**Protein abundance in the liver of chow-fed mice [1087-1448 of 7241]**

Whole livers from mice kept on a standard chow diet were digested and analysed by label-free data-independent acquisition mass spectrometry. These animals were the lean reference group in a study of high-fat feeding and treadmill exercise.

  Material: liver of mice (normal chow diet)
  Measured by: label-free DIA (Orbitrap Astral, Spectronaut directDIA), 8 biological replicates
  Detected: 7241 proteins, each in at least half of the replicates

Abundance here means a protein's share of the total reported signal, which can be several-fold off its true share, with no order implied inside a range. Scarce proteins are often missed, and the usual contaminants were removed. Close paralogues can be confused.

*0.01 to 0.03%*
gene_name	protein
A1cf	APOBEC1 complementation factor
Aadat	Kynurenine/alpha-aminoadipate aminotransferase, mitochondrial
Abca6	ATP-binding cassette sub-family A member 6
Abcb10	ATP-binding cassette sub-family B member 10, mitochondrial
Abcc2	ATP-binding cassette sub-family C member 2
Abce1	ATP-binding cassette sub-family E member 1
Abcf1	ATP-binding cassette sub-family F member 1
Acadsb	Short/branched chain specific acyl-CoA dehydrogenase, mitochondrial
Acin1	Apoptotic chromatin condensation inducer in the nucleus
Acot13	Acyl-coenzyme A thioesterase 13
Acot4	Peroxisomal succinyl-coenzyme A thioesterase
Acp5	Tartrate-resistant acid phosphatase type 5
Acp6	Lysophosphatidic acid phosphatase type 6
Acss3	Acyl-CoA synthetase short-chain family member 3, mitochondrial
Adrm1	Proteasomal ubiquitin receptor ADRM1
Afg3l2	Mitochondrial inner membrane m-AAA protease component AFG3L2
Agpat2	1-acyl-sn-glycerol-3-phosphate acyltransferase beta
Aimp1	Aminoacyl tRNA synthase complex-interacting multifunctional protein 1
Aimp2	Aminoacyl tRNA synthase complex-interacting multifunctional protein 2
Ak4	Adenylate kinase 4, mitochondrial
Akr1b1	Aldo-keto reductase family 1 member B1
Alcam	CD166 antigen
Aldh16a1	Aldehyde dehydrogenase family 16 member A1
Angel2	Protein angel homolog 2
Anpep	Aminopeptidase N
Ap1g1	AP-1 complex subunit gamma-1
Ap2b1	AP-2 complex subunit beta
Ap3b1	AP-3 complex subunit beta-1
Apeh	Acylamino-acid-releasing enzyme
Apoa2	Apolipoprotein A-II
Apoc3	Apolipoprotein C-III
Apoc4	Apolipoprotein C-IV
Apoo	MICOS complex subunit Mic26
Apool	MICOS complex subunit Mic27
Arpc1b	Actin-related protein 2/3 complex subunit 1B
Arpc2	Actin-related protein 2/3 complex subunit 2
As3mt	Arsenite methyltransferase
Asph	Aspartyl/asparaginyl beta-hydroxylase
Atad1	Outer mitochondrial transmembrane helix translocase
Atg3	Ubiquitin-like-conjugating enzyme ATG3
Atl3	Atlastin-3
Atp2a1	Sarcoplasmic/endoplasmic reticulum calcium ATPase 1
Atp2a3	Sarcoplasmic/endoplasmic reticulum calcium ATPase 3
Atp6v1a	V-type proton ATPase catalytic subunit A
Bgn	Biglycan
Blvra	Biliverdin reductase A
Bpnt1	3'(2'),5'-bisphosphate nucleotidase 1
Bzw1	eIF5-mimic protein 2
C4b	Complement C4-B
Ca1	Carbonic anhydrase 1
Ca8	Carbonic anhydrase-related protein
Cab39	Calcium-binding protein 39
Cars1	Cysteine--tRNA ligase, cytoplasmic
Casp3	Caspase-3
Cdc37	Hsp90 co-chaperone Cdc37
Cdh2	Cadherin-2
Cdipt	CDP-diacylglycerol--inositol 3-phosphatidyltransferase
Cgn	Cingulin
Chp1	Calcineurin B homologous protein 1
Cisd2	CDGSH iron-sulfur domain-containing protein 2
Ckb	Creatine kinase B-type
Clpp	ATP-dependent Clp protease proteolytic subunit, mitochondrial
Clpx	ATP-dependent clpX-like chaperone, mitochondrial
Clta	Clathrin light chain A
Clu	Clusterin
Cmas	N-acylneuraminate cytidylyltransferase
Cmtm6	CKLF-like MARVEL transmembrane domain-containing protein 6
Col6a2	Collagen alpha-2(VI) chain
Cope	Coatomer subunit epsilon
Cops3	COP9 signalosome complex subunit 3
Cops4	COP9 signalosome complex subunit 4
Cops5	COP9 signalosome complex subunit 5
Coq3	Ubiquinone biosynthesis O-methyltransferase, mitochondrial
Coro1c	Coronin-1C
Cp	Ceruloplasmin
Cpne1	Copine-1
Cse1l	Exportin-2
Ctnnb1	Catenin beta-1
Ctsh	Pro-cathepsin H
Ctsz	Cathepsin Z
Cttn	Src substrate cortactin
Cul4b	Cullin-4B
Cyb5b	Cytochrome b5 type B
Cyp2c55	Cytochrome P450 2C55
Cyp3a25	Cytochrome P450 3A25
Cyp4a14	Cytochrome P450 4A14
Dctn2	Dynactin subunit 2
Ddx6	Probable ATP-dependent RNA helicase DDX6
Dhcr7	7-dehydrocholesterol reductase
Dhrs11	Dehydrogenase/reductase SDR family member 11
Dhrs7	Dehydrogenase/reductase SDR family member 7
Dnaja1	DnaJ homolog subfamily A member 1
Dnaja2	DnaJ homolog subfamily A member 2
Dnajc11	DnaJ homolog subfamily C member 11
Dnajc3	DnaJ homolog subfamily C member 3
Dpm1	Dolichol-phosphate mannosyltransferase subunit 1
Dpp7	Dipeptidyl peptidase 2
Dpysl2	Dihydropyrimidinase-related protein 2
Dynlrb1	Dynein light chain roadblock-type 1
Eftud2	116 kDa U5 small nuclear ribonucleoprotein component
Eif1	Eukaryotic translation initiation factor 1
Eif2s2	Eukaryotic translation initiation factor 2 subunit 2
Eif2s3y	Eukaryotic translation initiation factor 2 subunit 3, Y-linked
Eif3e	Eukaryotic translation initiation factor 3 subunit E
Eif3g	Eukaryotic translation initiation factor 3 subunit G
Eif3i	Eukaryotic translation initiation factor 3 subunit I
Eif3k	Eukaryotic translation initiation factor 3 subunit K
Eif3l	Eukaryotic translation initiation factor 3 subunit L
Eif4g2	Eukaryotic translation initiation factor 4 gamma 2
Eif4h	Eukaryotic translation initiation factor 4H
Eif5b	Eukaryotic translation initiation factor 5B
Eif6	Eukaryotic translation initiation factor 6
Eln	Elastin
Emc1	ER membrane protein complex subunit 1
Epb41	Protein 4.1
Erap1	Endoplasmic reticulum aminopeptidase 1
Erh	Enhancer of rudimentary homolog
Ero1b	ERO1-like protein beta
Faah	Fatty-acid amide hydrolase 1
Fabp2	Fatty acid-binding protein, intestinal
Fabp5	Fatty acid-binding protein 5
Fahd2a	Oxaloacetate tautomerase Fahd2a, mitochondrial
Fbl	rRNA 2'-O-methyltransferase fibrillarin
Fcgr2	Low affinity immunoglobulin gamma Fc region receptor II
Fdx1	Adrenodoxin, mitochondrial
Fdxr	NADPH:adrenodoxin oxidoreductase, mitochondrial
Fggy	FGGY carbohydrate kinase domain-containing protein
Fis1	Mitochondrial fission 1 protein
Fkbp1a	Peptidyl-prolyl cis-trans isomerase FKBP1A
Fkbp4	Peptidyl-prolyl cis-trans isomerase FKBP4
Flad1	FAD synthase
Flnc	Filamin-C
Fth1	Ferritin heavy chain
G6pc1	Glucose-6-phosphatase catalytic subunit 1
Galt	Galactose-1-phosphate uridylyltransferase
Gart	Trifunctional purine biosynthetic protein adenosine-3
Gba1	Lysosomal acid glucosylceramidase
Gcat	2-amino-3-ketobutyrate coenzyme A ligase, mitochondrial
Gcn1	Stalled ribosome sensor GCN1
Gfm2	Ribosome-releasing factor 2, mitochondrial
Gfus	GDP-L-fucose synthase
Glrx3	Glutaredoxin-3
Glrx5	Glutaredoxin-related protein 5, mitochondrial
Gmppb	Mannose-1-phosphate guanylyltransferase catalytic subunit beta
Gphn	Gephyrin
Grpel1	GrpE protein homolog 1, mitochondrial
Gsn	Gelsolin
Gsr	Glutathione reductase, mitochondrial
H2-D1	H-2 class I histocompatibility antigen, D-B alpha chain
H2-Q10	H-2 class I histocompatibility antigen, Q10 alpha chain
Hdhd3	Haloacid dehalogenase-like hydrolase domain-containing protein 3
Hdhd5	Haloacid dehalogenase-like hydrolase domain-containing 5
Hmgb1	High mobility group protein B1
Hmgcs1	Hydroxymethylglutaryl-CoA synthase, cytoplasmic
Hnrnpdl	Heterogeneous nuclear ribonucleoprotein D-like
Hp	Haptoglobin
Hp1bp3	Heterochromatin protein 1-binding protein 3
Hpgd	15-hydroxyprostaglandin dehydrogenase [NAD(+)]
Hsd17b6	17-beta-hydroxysteroid dehydrogenase type 6
Hsdl2	Hydroxysteroid dehydrogenase-like protein 2
Hspa13	Heat shock 70 kDa protein 13
Hspg2	Basement membrane-specific heparan sulfate proteoglycan core protein
Ier3ip1	Immediate early response 3-interacting protein 1
Ighm	Immunoglobulin heavy constant mu
Ipo7	Importin-7
Itgb1	Integrin beta-1
Itih2	Inter-alpha-trypsin inhibitor heavy chain H2
Itih4	Inter alpha-trypsin inhibitor, heavy chain 4
Itih5	Inter-alpha-trypsin inhibitor heavy chain H5
Jup	Junction plakoglobin
Khsrp	Far upstream element-binding protein 2
Kpna3	Importin subunit alpha-4
Lactb	Serine beta-lactamase-like protein LACTB, mitochondrial
Lars1	Leucine--tRNA ligase, cytoplasmic
Lasp1	LIM and SH3 domain protein 1
Lgals9	Galectin-9
Lmna	Prelamin-A/C
Lrp1	Prolow-density lipoprotein receptor-related protein 1
Lsm3	U6 snRNA-associated Sm-like protein LSm3
Lum	Lumican
Macrod1	ADP-ribose glycohydrolase MACROD1
Man2a1	Alpha-mannosidase 2
Man2b1	Lysosomal alpha-mannosidase
Maoa	Amine oxidase [flavin-containing] A
Map4	Microtubule-associated protein 4
Mars1	Methionine--tRNA ligase, cytoplasmic
Mat2b	Methionine adenosyltransferase 2 subunit beta
Mccc1	Methylcrotonoyl-CoA carboxylase subunit alpha, mitochondrial
Mcts1	Malignant T-cell-amplified sequence 1
Mecr	Enoyl-[acyl-carrier-protein] reductase, mitochondrial
Memo1	Protein MEMO1
Mrps23	Small ribosomal subunit protein mS23
Mrps27	Small ribosomal subunit protein mS27
Mt-Cyb	Cytochrome b
Mtco1	Cytochrome c oxidase subunit 1
Mtfp1	Mitochondrial fission process protein 1
Mtnd1	NADH-ubiquinone oxidoreductase chain 1
Mtx1	Metaxin-1
Mybbp1a	Myb-binding protein 1A
Myg1	MYG1 exonuclease
Myo6	Unconventional myosin-VI
Naga	Alpha-N-acetylgalactosaminidase
Nans	N-acetylneuraminate-9-phosphate synthase
Napa	Alpha-soluble NSF attachment protein
Nat8f1	N-acetyltransferase 8F1
Naxd	ATP-dependent (S)-NAD(P)H-hydrate dehydratase
Ndufa3	NADH dehydrogenase [ubiquinone] 1 alpha subcomplex subunit 3
Ndufb2	NADH dehydrogenase [ubiquinone] 1 beta subcomplex subunit 2, mitochondrial
Ndufb9	NADH dehydrogenase [ubiquinone] 1 beta subcomplex subunit 9
Ndufs5	NADH dehydrogenase [ubiquinone] iron-sulfur protein 5
Ndufs6	NADH dehydrogenase [ubiquinone] iron-sulfur protein 6, mitochondrial
Nfu1	NFU1 iron-sulfur cluster scaffold homolog, mitochondrial
Nln	Neurolysin, mitochondrial
Nomo1	BOS complex subunit NOMO1
Nop56	Nucleolar protein 56
Npepl1	Probable aminopeptidase NPEPL1
Npepps	Puromycin-sensitive aminopeptidase
Npm1	Nucleophosmin
Nt5c	5'(3')-deoxyribonucleotidase, cytosolic type
Ociad1	OCIA domain-containing protein 1
Otub1	Ubiquitin thioesterase OTUB1
Oxsm	3-oxoacyl-[acyl-carrier-protein] synthase, mitochondrial
P03987	Ig gamma-3 chain C region
Pafah2	Platelet-activating factor acetylhydrolase 2, cytoplasmic
Parp9	Protein mono-ADP-ribosyltransferase PARP9
Pcbd2	Pterin-4-alpha-carbinolamine dehydratase 2
Pcbp1	Poly(rC)-binding protein 1
Pcbp2	Poly(rC)-binding protein 2
Pctp	Phosphatidylcholine transfer protein
Pdcd4	Programmed cell death protein 4
Pdhx	Pyruvate dehydrogenase protein X component, mitochondrial
Pdxk	Pyridoxal kinase
Pdzk1	Na(+)/H(+) exchange regulatory cofactor NHE-RF3
Pepd	Xaa-Pro dipeptidase
Pex5	Peroxisomal targeting signal 1 receptor
Pgd	6-phosphogluconate dehydrogenase, decarboxylating
Pgm3	Phosphoacetylglucosamine mutase
Plbd1	Phospholipase B-like 1
Plbd2	Putative phospholipase B-like 2
Plec	Plectin
Plg	Plasminogen
Plpbp	Pyridoxal phosphate homeostasis protein
Pmpca	Mitochondrial-processing peptidase subunit alpha
Pmpcb	Mitochondrial-processing peptidase subunit beta
Ppcs	Phosphopantothenate--cysteine ligase
Ppt1	Palmitoyl-protein thioesterase 1
Prps1	Ribose-phosphate pyrophosphokinase 1
Prpsap1	Phosphoribosyl pyrophosphate synthase-associated protein 1
Psmb4	Proteasome subunit beta type-4
Psmb7	Proteasome subunit beta type-7
Psmb8	Proteasome subunit beta type-8
Psmd13	26S proteasome non-ATPase regulatory subunit 13
Psmd3	26S proteasome non-ATPase regulatory subunit 3
Psmd5	26S proteasome non-ATPase regulatory subunit 5
Psmd6	26S proteasome non-ATPase regulatory subunit 6
Ptcd3	Small ribosomal subunit protein mS39
Ptgr2	Prostaglandin reductase 2
Ptpa	Serine/threonine-protein phosphatase 2A activator
Pvalb	Parvalbumin alpha
Q5EBG8	Uncharacterized protein C1orf50 homolog
QNG1	Queuosine 5'-phosphate N-glycosylase/hydrolase
Rab2a	Ras-related protein Rab-2A
Rab32	Ras-related protein Rab-32
Rab5c	Ras-related protein Rab-5C
Rab6a	Ras-related protein Rab-6A
Rala	Ras-related protein Ral-A
Ranbp1	Ran-specific GTPase-activating protein
Rbpms	RNA-binding protein with multiple splicing
Rdh11	Retinol dehydrogenase 11
Retsat	All-trans-retinol 13,14-reductase
Rhoa	Transforming protein RhoA
Rhot1	Mitochondrial Rho GTPase 1
Rpe	Ribulose-phosphate 3-epimerase
Rpl21	Large ribosomal subunit protein eL21
Rpl29	Large ribosomal subunit protein eL29
Rpl30	Large ribosomal subunit protein eL30
Rpl34	Large ribosomal subunit protein eL34
Rpl36	Large ribosomal subunit protein eL36
Rpl39	Large ribosomal subunit protein eL39
Rps11	Small ribosomal subunit protein uS17
Rps15	Small ribosomal subunit protein uS19
Rps21	Small ribosomal subunit protein eS21
Rtcb	RNA-splicing ligase RtcB homolog
RTRAF	RNA transcription, translation and transport factor protein
Ruvbl1	RuvB-like 1
Samhd1	Deoxynucleoside triphosphate triphosphohydrolase SAMHD1
Scarb1	Scavenger receptor class B member 1
Scarb2	Lysosome membrane protein 2
Scfd1	Sec1 family domain-containing protein 1
Sdhd	Succinate dehydrogenase [ubiquinone] cytochrome b small subunit, mitochondrial
Sec61b	Protein transport protein Sec61 subunit beta
Sec63	Translocation protein SEC63 homolog
Sephs1	Selenide, water dikinase 1
Septin2	Septin-2
Serbp1	SERPINE1 mRNA-binding protein 1
Serpinc1	Antithrombin-III
Serping1	Plasma protease C1 inhibitor
Set	Protein SET
Sf3a3	Splicing factor 3A subunit 3
Sf3b1	Splicing factor 3B subunit 1
Sfpq	Splicing factor, proline- and glutamine-rich
Sfxn2	Sideroflexin-2
Slc10a1	Hepatic sodium/bile acid cotransporter
Slc22a27	Solute carrier family 22 member 27
Slc25a12	Electrogenic aspartate/glutamate antiporter SLC25A12, mitochondrial
Slc29a1	Equilibrative nucleoside transporter 1
Slc38a3	Sodium-coupled neutral amino acid transporter 3
Slc38a4	Sodium-coupled neutral amino acid transporter 4
Slco1a1	Solute carrier organic anion transporter family member 1A1
Snrpg	Small nuclear ribonucleoprotein G
Sorbs2	Sorbin and SH3 domain-containing protein 2
Spcs1	Signal peptidase complex subunit 1
Spcs3	Signal peptidase complex subunit 3
Srd5a1	3-oxo-5-alpha-steroid 4-dehydrogenase 1
Srp14	Signal recognition particle 14 kDa protein
Srr	Serine racemase
Srsf2	Serine/arginine-rich splicing factor 2
Srsf7	Serine/arginine-rich splicing factor 7
Ssb	Lupus La protein homolog
Steap4	Metalloreductase STEAP4
Stoml2	Stomatin-like protein 2, mitochondrial
Sult1b1	Sulfotransferase 1B1
Surf4	Surfeit locus protein 4
Taf6l	TAF6-like RNA polymerase II p300/CBP-associated factor-associated factor 65 kDa subunit 6L
Tagln2	Transgelin-2
Taldo1	Transaldolase
Tapbp	Tapasin
Tat	Tyrosine aminotransferase
Thbs1	Thrombospondin-1
Thnsl2	Threonine synthase-like 2
Timm17b	Mitochondrial import inner membrane translocase subunit Tim17-B
Timm50	Mitochondrial import inner membrane translocase subunit TIM50
Tjp2	Tight junction protein 2
Tmed5	Transmembrane emp24 domain-containing protein 5
Tmem126a	Transmembrane protein 126A
Tmem135	Transmembrane protein 135
Tmem214	Transmembrane protein 214
Tnpo1	Transportin-1
Tomm6	Mitochondrial import receptor subunit TOM6 homolog
Tra2b	Transformer-2 protein homolog beta
Ttc39c	Tetratricopeptide repeat protein 39C
Tubb4a	Tubulin beta-4A chain
Tubb6	Tubulin beta-6 chain
Twf1	Twinfilin-1
Txn2	Thioredoxin, mitochondrial
Txndc12	Thioredoxin domain-containing protein 12
U2af2	Splicing factor U2AF 65 kDa subunit
Ube2d2	Ubiquitin-conjugating enzyme E2 D2
Ube2k	Ubiquitin-conjugating enzyme E2 K
Ube2l3	Ubiquitin-conjugating enzyme E2 L3
Uchl3	Ubiquitin carboxyl-terminal hydrolase isozyme L3
Ufd1	Ubiquitin recognition factor in ER-associated degradation protein 1
Umps	Uridine 5'-monophosphate synthase
Upb1	Beta-ureidopropionase
Urod	Uroporphyrinogen decarboxylase
Usp14	Ubiquitin carboxyl-terminal hydrolase 14
Vapb	Vesicle-associated membrane protein-associated protein B
Vkorc1l1	Vitamin K epoxide reductase complex subunit 1-like protein 1
Vps4b	Vacuolar protein sorting-associated protein 4B
Wdr1	WD repeat-containing protein 1
Ybx1	Y-box-binding protein 1
Ywhab	14-3-3 protein beta/alpha